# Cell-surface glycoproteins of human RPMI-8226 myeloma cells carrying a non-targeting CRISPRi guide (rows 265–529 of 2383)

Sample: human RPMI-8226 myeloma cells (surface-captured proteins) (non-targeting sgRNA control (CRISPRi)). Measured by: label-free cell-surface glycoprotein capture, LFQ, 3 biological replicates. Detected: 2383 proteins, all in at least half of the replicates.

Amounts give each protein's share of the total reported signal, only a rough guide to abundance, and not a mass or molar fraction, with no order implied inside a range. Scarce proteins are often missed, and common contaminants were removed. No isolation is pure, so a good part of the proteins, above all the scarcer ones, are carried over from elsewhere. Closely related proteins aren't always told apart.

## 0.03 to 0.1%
gene	accession	name
ABCG2	Q9UNQ0	Broad substrate specificity ATP-binding cassette transporter ABCG2
ABHD12	Q8N2K0	Lysophosphatidylserine lipase ABHD12
ACAA2	P42765	3-ketoacyl-CoA thiolase, mitochondrial
ACP2	P11117	Lysosomal acid phosphatase
ACP3	P15309	Prostatic acid phosphatase
ACTL8	Q9H568	Actin-like protein 8
ADAM10	O14672	Disintegrin and metalloproteinase domain-containing protein 10
ADAM17	P78536	Disintegrin and metalloproteinase domain-containing protein 17
ADAR	P55265	Double-stranded RNA-specific adenosine deaminase
ADCY7	P51828	Adenylate cyclase type 7
AIFM1	O95831	Apoptosis-inducing factor 1, mitochondrial
ALDOA	P04075	Fructose-bisphosphate aldolase A
ANO6	Q4KMQ2	Anoctamin-6
ANXA11	P50995	Annexin A11
ANXA2/ANXA2P2	P07355	Annexin A2
APMAP	Q9HDC9	Adipocyte plasma membrane-associated protein
ATP1B1	P05026	Sodium/potassium-transporting ATPase subunit beta-1
ATP5PB	P24539	ATP synthase peripheral stalk subunit b, mitochondrial
ATP5PO	P48047	ATP synthase peripheral stalk subunit OSCP, mitochondrial
ATP6V0A1	Q93050	V-type proton ATPase 116 kDa subunit a 1
B3GAT3	O94766	Galactosylgalactosylxylosylprotein 3-beta-glucuronosyltransferase 3
BTN3A1	O00481	Butyrophilin subfamily 3 member A1
CCT2	P78371	T-complex protein 1 subunit beta
CCT4	P50991	T-complex protein 1 subunit delta
CCT6A	P40227	T-complex protein 1 subunit zeta
CCT8	P50990	T-complex protein 1 subunit theta
CD300A	Q9UGN4	CMRF35-like molecule 8
CD48	P09326	CD48 antigen
CD70	P32970	CD70 antigen
CD99L2	Q8TCZ2	CD99 antigen-like protein 2
CDK1	P06493	Cyclin-dependent kinase 1
CFL1	P23528	Cofilin-1
CHD4	Q14839	Chromodomain-helicase-DNA-binding protein 4
CNNM3	Q8NE01	Metal transporter CNNM3
CORO1A	P31146	Coronin-1A
COX5B	P10606	Cytochrome c oxidase subunit 5B, mitochondrial
COX7C	P15954	Cytochrome c oxidase subunit 7C, mitochondrial
CPD	O75976	Carboxypeptidase D
CPNE3	O75131	Copine-3
CS	O75390	Citrate synthase, mitochondrial
CTSC	P53634	Dipeptidyl peptidase 1
DDX21	Q9NR30	Nucleolar RNA helicase 2
DDX5	P17844	Probable ATP-dependent RNA helicase DDX5
DERL1	Q9BUN8	Derlin-1
DHCR7	Q9UBM7	7-dehydrocholesterol reductase
DHX15	O43143	ATP-dependent RNA helicase DHX15
DHX9	Q08211	ATP-dependent RNA helicase A
EEF1D	P29692	Elongation factor 1-delta
EFTUD2	Q15029	116 kDa U5 small nuclear ribonucleoprotein component
EIF3A	Q14152	Eukaryotic translation initiation factor 3 subunit A
EIF3B	P55884	Eukaryotic translation initiation factor 3 subunit B
EIF3F	O00303	Eukaryotic translation initiation factor 3 subunit F
EIF4A1	P60842	Eukaryotic initiation factor 4A-I
ELAVL1	Q15717	ELAV-like protein 1
EMB	Q6PCB8	Embigin
EPHX1	P07099	Epoxide hydrolase 1
ERGIC1	Q969X5	Endoplasmic reticulum-Golgi intermediate compartment protein 1
ERO1A	Q96HE7	ERO1-like protein alpha
ERP29	P30040	Endoplasmic reticulum resident protein 29
ERP44	Q9BS26	Endoplasmic reticulum resident protein 44
ESYT1	Q9BSJ8	Extended synaptotagmin-1
FARSA	Q9Y285	Phenylalanine--tRNA ligase alpha subunit
FAS	P25445	Tumor necrosis factor receptor superfamily member 6
FLVCR1	Q9Y5Y0	Choline/ethanolamine transporter FLVCR1
GALNT2	Q10471	Polypeptide N-acetylgalactosaminyltransferase 2
GARS1	P41250	Glycine--tRNA ligase
GATM	P50440	Glycine amidinotransferase, mitochondrial
GFPT1	Q06210	Glutamine--fructose-6-phosphate aminotransferase [isomerizing] 1
GNAI2	P04899	Guanine nucleotide-binding protein G(i) subunit alpha-2
H1-2/H1-3	P16403	Histone H1.2
HADH	Q16836	Hydroxyacyl-coenzyme A dehydrogenase, mitochondrial
HADHB	P55084	Trifunctional enzyme subunit beta, mitochondrial
HEXA	P06865	Beta-hexosaminidase subunit alpha
HEXB	P07686	Beta-hexosaminidase subunit beta
HNRNPA0	Q13151	Heterogeneous nuclear ribonucleoprotein A0
HNRNPA1/HNRNPA1L2	P09651	Heterogeneous nuclear ribonucleoprotein A1
HNRNPA2B1	P22626	Heterogeneous nuclear ribonucleoproteins A2/B1
HNRNPC	P07910	Heterogeneous nuclear ribonucleoproteins C1/C2
HNRNPM	P52272	Heterogeneous nuclear ribonucleoprotein M
HP1BP3	Q5SSJ5	Heterochromatin protein 1-binding protein 3
HSPA1B/HSPA1A	P0DMV9	Heat shock 70 kDa protein 1B
IDH2	P48735	Isocitrate dehydrogenase [NADP], mitochondrial
IQGAP1	P46940	Ras GTPase-activating-like protein IQGAP1
ITGA4	P13612	Integrin alpha-4
ITGA5	P08648	Integrin alpha-5
ITGAV	P06756	Integrin alpha-V
ITGB1	P05556	Integrin beta-1
ITGB5	P18084	Integrin beta-5
KARS1	Q15046	Lysine--tRNA ligase
KIAA2013	Q8IYS2	Uncharacterized protein KIAA2013
KPNB1	Q14974	Importin subunit beta-1
LAIR1	Q6GTX8	Leukocyte-associated immunoglobulin-like receptor 1
LARS1	Q9P2J5	Leucine--tRNA ligase, cytoplasmic
LGALS1	P09382	Galectin-1
LRRC59	Q96AG4	Leucine-rich repeat-containing protein 59
LRRC8A	Q8IWT6	Volume-regulated anion channel subunit LRRC8A
LUC7L2	Q9Y383	Putative RNA-binding protein Luc7-like 2
MATR3	P43243	Matrin-3
MGAT1	P26572	Alpha-1,3-mannosyl-glycoprotein 2-beta-N-acetylglucosaminyltransferase
MOGS	Q13724	Mannosyl-oligosaccharide glucosidase
MTCH2	Q9Y6C9	Mitochondrial carrier homolog 2
MUC1	P15941	Mucin-1
MX1	P20591	Interferon-induced GTP-binding protein Mx1
MYBBP1A	Q9BQG0	Myb-binding protein 1A
MZB1	Q8WU39	Marginal zone B- and B1-cell-specific protein
NAT10	Q9H0A0	RNA cytidine acetyltransferase
NCL	P19338	Nucleolin
NCSTN	Q92542	Nicastrin
NDUFA9	Q16795	NADH dehydrogenase [ubiquinone] 1 alpha subcomplex subunit 9, mitochondrial
NECTIN1	Q15223	Nectin-1
NPC1	O15118	NPC intracellular cholesterol transporter 1
NSF	P46459	Vesicle-fusing ATPase
NUP205	Q92621	Nuclear pore complex protein Nup205
NUP210	Q8TEM1	Nuclear pore membrane glycoprotein 210
NUP93	Q8N1F7	Nuclear pore complex protein Nup93
OGDH	Q02218	2-oxoglutarate dehydrogenase complex component E1
OPA1	O60313	Dynamin-like GTPase OPA1, mitochondrial
PCBP2	Q15366	Poly(rC)-binding protein 2
PCDH1	Q08174	Protocadherin-1
PCK2	Q16822	Phosphoenolpyruvate carboxykinase [GTP], mitochondrial
PCYOX1L	Q8NBM8	Prenylcysteine oxidase 1-like
PFKP	Q01813	ATP-dependent 6-phosphofructokinase, platelet type
PGK1	P00558	Phosphoglycerate kinase 1
PIEZO1	Q92508	Piezo-type mechanosensitive ion channel component 1
PIGT	Q969N2	GPI-anchor transamidase component PIGT
PLOD3	O60568	Multifunctional procollagen lysine hydroxylase and glycosyltransferase LH3
PLXNA1	Q9UIW2	Plexin-A1
PPP2R1A	P30153	Serine/threonine-protein phosphatase 2A 65 kDa regulatory subunit A alpha isoform
PRDX1	Q06830	Peroxiredoxin-1
PRDX3	P30048	Thioredoxin-dependent peroxide reductase, mitochondrial
PRPF40A	O75400	Pre-mRNA-processing factor 40 homolog A
PSMD2	Q13200	26S proteasome non-ATPase regulatory subunit 2
PSMD3	O43242	26S proteasome non-ATPase regulatory subunit 3
QSOX2	Q6ZRP7	Sulfhydryl oxidase 2
RAB1B	Q9H0U4	Ras-related protein Rab-1B
RAB3GAP2	Q9H2M9	Rab3 GTPase-activating protein non-catalytic subunit
RAB6A/RAB6B	P20340	Ras-related protein Rab-6A
RBM14	Q96PK6	RNA-binding protein 14
RPL10A	P62906	Large ribosomal subunit protein uL1
RPL12	P30050	Large ribosomal subunit protein uL11
RPL14	P50914	Large ribosomal subunit protein eL14
RPL15	P61313	Large ribosomal subunit protein eL15
RPL18	Q07020	Large ribosomal subunit protein eL18
RPL18A	Q02543	Large ribosomal subunit protein eL20
RPL19	P84098	Large ribosomal subunit protein eL19
RPL27	P61353	Large ribosomal subunit protein eL27
RPL3	P39023	Large ribosomal subunit protein uL3
RPL32	P62910	Large ribosomal subunit protein eL32
RPL38	P63173	Large ribosomal subunit protein eL38
RPL5	P46777	Large ribosomal subunit protein uL18
RPLP1	P05386	Large ribosomal subunit protein P1
RPS12	P25398	Small ribosomal subunit protein eS12
RPS13	P62277	Small ribosomal subunit protein uS15
RPS18	P62269	Small ribosomal subunit protein uS13
RPS20	P60866	Small ribosomal subunit protein uS10
RPS24	P62847	Small ribosomal subunit protein eS24
RPS26/RPS26P11	P62854	Small ribosomal subunit protein eS26
RPS27	P42677	Small ribosomal subunit protein eS27
RPS4X	P62701	Small ribosomal subunit protein eS4, X isoform
RPS6	P62753	Small ribosomal subunit protein eS6
RPS8	P62241	Small ribosomal subunit protein eS8
RRBP1	Q9P2E9	Ribosome-binding protein 1
RRP12	Q5JTH9	RRP12-like protein
SAMHD1	Q9Y3Z3	Deoxynucleoside triphosphate triphosphohydrolase SAMHD1
SAMM50	Q9Y512	Sorting and assembly machinery component 50 homolog
SCAMP3	O14828	Secretory carrier-associated membrane protein 3
SDF2	Q99470	Stromal cell-derived factor 2
SEL1L	Q9UBV2	Protein sel-1 homolog 1
SF3B1	O75533	Splicing factor 3B subunit 1
SFXN1	Q9H9B4	Sideroflexin-1
SIRPA/SIRPB1	P78324	Tyrosine-protein phosphatase non-receptor type substrate 1
SLC12A2	P55011	Solute carrier family 12 member 2
SLC12A7	Q9Y666	Solute carrier family 12 member 7
SLC16A1	P53985	Monocarboxylate transporter 1
SLC25A11	Q02978	Mitochondrial 2-oxoglutarate/malate carrier protein
SLC25A12	O75746	Electrogenic aspartate/glutamate antiporter SLC25A12, mitochondrial
SLC39A10	Q9ULF5	Zinc transporter ZIP10
SLC4A7	Q9Y6M7	Sodium bicarbonate cotransporter 3
SLC5A6	Q9Y289	Sodium-dependent multivitamin transporter
SLC9A1	P19634	Sodium/hydrogen exchanger 1
SMARCA5	O60264	SWI/SNF-related matrix-associated actin-dependent regulator of chromatin subfamily A member 5
SMC1A	Q14683	Structural maintenance of chromosomes protein 1A
SMC3	Q9UQE7	Structural maintenance of chromosomes protein 3
SND1	Q7KZF4	Staphylococcal nuclease domain-containing protein 1
SNRNP200	O75643	U5 small nuclear ribonucleoprotein 200 kDa helicase
SNRPD1	P62314	Small nuclear ribonucleoprotein Sm D1
SNRPD2	P62316	Small nuclear ribonucleoprotein Sm D2
SNRPD3	P62318	Small nuclear ribonucleoprotein Sm D3
SPCS3	P61009	Signal peptidase complex subunit 3
SQOR	Q9Y6N5	Sulfide:quinone oxidoreductase, mitochondrial
SRP68	Q9UHB9	Signal recognition particle subunit SRP68
SRRM1	Q8IYB3	Serine/arginine repetitive matrix protein 1
STAT1	P42224	Signal transducer and activator of transcription 1-alpha/beta
SUPT16H	Q9Y5B9	FACT complex subunit SPT16
TCP1	P17987	T-complex protein 1 subunit alpha
TM9SF3	Q9HD45	Transmembrane 9 superfamily member 3
TMED2	Q15363	Transmembrane emp24 domain-containing protein 2
TMED9	Q9BVK6	Transmembrane emp24 domain-containing protein 9
TMEM30A	Q9NV96	Cell cycle control protein 50A
TMEM33	P57088	Transmembrane protein 33
TMT1A	Q9H8H3	Thiol S-methyltransferase TMT1A
TOP1	P11387	DNA topoisomerase 1
TOP2A	P11388	DNA topoisomerase 2-alpha
TRIM28	Q13263	Transcription intermediary factor 1-beta
TRIP13	Q15645	Pachytene checkpoint protein 2 homolog
TSPO	P30536	Translocator protein
TUBB2B	Q9BVA1	Tubulin beta-2B chain
UBA1	P22314	Ubiquitin-like modifier-activating enzyme 1
UBR4	Q5T4S7	E3 ubiquitin-protein ligase UBR4
UFL1	O94874	E3 UFM1-protein ligase 1
UGGT1	Q9NYU2	UDP-glucose:glycoprotein glucosyltransferase 1
USP7	Q93009	Ubiquitin carboxyl-terminal hydrolase 7
VCP	P55072	Transitional endoplasmic reticulum ATPase
VDAC1	P21796	Non-selective voltage-gated ion channel VDAC1
VDAC3	Q9Y277	Non-selective voltage-gated ion channel VDAC3
XRCC5	P13010	X-ray repair cross-complementing protein 5
XRCC6	P12956	X-ray repair cross-complementing protein 6
ZMPSTE24	O75844	CAAX prenyl protease 1 homolog

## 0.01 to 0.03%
gene	accession	description
ADAM15	Q13444	Disintegrin and metalloproteinase domain-containing protein 15
AP3B1	O00203	AP-3 complex subunit beta-1
ATL3	Q6DD88	Atlastin-3
ATP11C	Q8NB49	Phospholipid-transporting ATPase IG
ATP5PD	O75947	ATP synthase peripheral stalk subunit d, mitochondrial
BCAP31	P51572	B-cell receptor-associated protein 31
BTN2A1	Q7KYR7	Butyrophilin subfamily 2 member A1
CCT5	P48643	T-complex protein 1 subunit epsilon
CD58	P19256	Lymphocyte function-associated antigen 3
COPB2	P35606	Coatomer subunit beta'
COX6A1	P12074	Cytochrome c oxidase subunit 6A1, mitochondrial
CTPS1	P17812	CTP synthase 1
EHD1	Q9H4M9	EH domain-containing protein 1
EIF3C/EIF3CL	Q99613	Eukaryotic translation initiation factor 3 subunit C
ERGIC2	Q96RQ1	Endoplasmic reticulum-Golgi intermediate compartment protein 2
ERGIC3	Q9Y282	Endoplasmic reticulum-Golgi intermediate compartment protein 3
FAM3C	Q92520	Protein FAM3C
FLOT1	O75955	Flotillin-1
HLA-DPA1	P20036	HLA class II histocompatibility antigen, DP alpha 1 chain
HNRNPK	P61978	Heterogeneous nuclear ribonucleoprotein K
HNRNPUL2	Q1KMD3	Heterogeneous nuclear ribonucleoprotein U-like protein 2
HSD17B10	Q99714	3-hydroxyacyl-CoA dehydrogenase type-2
IGF2R	P11717	Cation-independent mannose-6-phosphate receptor
IL6ST	P40189	Interleukin-6 receptor subunit beta
LAMP2	P13473	Lysosome-associated membrane glycoprotein 2
MAGT1	Q9H0U3	Dolichyl-diphosphooligosaccharide--protein glycosyltransferase subunit MAGT1
NDUFA10	O95299	NADH dehydrogenase [ubiquinone] 1 alpha subcomplex subunit 10, mitochondrial
NDUFA5	Q16718	NADH dehydrogenase [ubiquinone] 1 alpha subcomplex subunit 5
NDUFV1	P49821	NADH dehydrogenase [ubiquinone] flavoprotein 1, mitochondrial
OXCT1	P55809	Succinyl-CoA:3-ketoacid coenzyme A transferase 1, mitochondrial
PABPC1/PABPC3	P11940	Polyadenylate-binding protein 1
PDCD6IP	Q8WUM4	Programmed cell death 6-interacting protein
PIGK	Q92643	GPI-anchor transamidase
QARS1	P47897	Glutamine--tRNA ligase
RBM25	P49756	RNA-binding protein 25
RPL22	P35268	Large ribosomal subunit protein eL22
RPL35A	P18077	Large ribosomal subunit protein eL33
SERPINH1	P50454	Serpin H1
SF3B3	Q15393	Splicing factor 3B subunit 3
SFPQ	P23246	Splicing factor, proline- and glutamine-rich
SLC6A9	P48067	Sodium- and chloride-dependent glycine transporter 1
SLC7A6	Q92536	Y+L amino acid transporter 2
SMC4	Q9NTJ3	Structural maintenance of chromosomes protein 4
SPCS2	Q15005	Signal peptidase complex subunit 2
SUMF2	Q8NBJ7	Inactive C-alpha-formylglycine-generating enzyme 2
TIMM44	O43615	Mitochondrial import inner membrane translocase subunit TIM44
YWHAG	P61981	14-3-3 protein gamma